Title: zipA (Cell division protein ZipA) in Yersinia pestis

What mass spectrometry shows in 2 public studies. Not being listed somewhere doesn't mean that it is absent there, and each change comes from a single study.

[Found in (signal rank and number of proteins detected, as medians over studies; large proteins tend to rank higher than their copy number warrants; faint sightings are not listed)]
  cultured cells; #500 of 1600 (1 study)
  flea proventriculus (Yersinia pestis with Xenopsylla cheopis); #690 of 1300 (1 study)

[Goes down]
  hdfR deletion vs wild type, grown at 21 °C — Yersinia pestis KIM10+ grown in LB broth at 21 °C to mid-exponential phase — 1.6-fold (n=5)